== DCC1 Sister chromatid cohesion protein DCC1, Homo sapiens ==

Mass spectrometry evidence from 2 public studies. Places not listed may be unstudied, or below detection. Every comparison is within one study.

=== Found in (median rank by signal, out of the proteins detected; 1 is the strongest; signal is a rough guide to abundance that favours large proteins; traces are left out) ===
- Mast97 cells | no. 3500 of 8700 (1 study)
- MAST109 cells | no. 3700 of 8700 (1 study)
- SH-SY5Y cells | no. 4400 of 8700 (1 study)
- KCNR cells | no. 4500 of 8700 (1 study)
- SEM cells | no. 5300 of 8100 (1 study)